## At1g79260, Peroxynitrite isomerase Rv2717c, Arabidopsis thaliana [O64527]

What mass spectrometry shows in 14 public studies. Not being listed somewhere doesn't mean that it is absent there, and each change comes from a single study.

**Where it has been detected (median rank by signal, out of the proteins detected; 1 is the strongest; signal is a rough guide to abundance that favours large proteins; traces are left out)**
embryo [#580 of 1900 (1 study)]
cell suspension culture [#2000 of 4800 (1 study)]
seedling [#2200 of 4900 (5 studies, 1200 to 3300)]
root [#2500 of 4700 (2 studies, 2300 to 2700)]
cultured cells [#2700 of 4700 (2 studies, 1700 to 3800)]
whole plant [#2900 of 4300 (1 study)]
seed [#4600 of 7800 (1 study)]

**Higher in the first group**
Arabidopsis thaliana Col-0 plants | nitrogen starvation vs control with nitrogen | 2.5× (n=4)
Arabidopsis thaliana plants | nitrogen starvation vs control with nitrogen, in atg5 knockout | 4× (n=4)
Arabidopsis thaliana plants | carbon starvation vs control with carbon, in atg8 nine-gene mutant | 1.5× (n=4)

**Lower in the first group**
shoots of 14-day-old Arabidopsis thaliana seedlings grown on MS Gelzan plates | proUBQ10::sfGFP-MfnG (OMY-producing) vs wild type | 2.1× (n=3)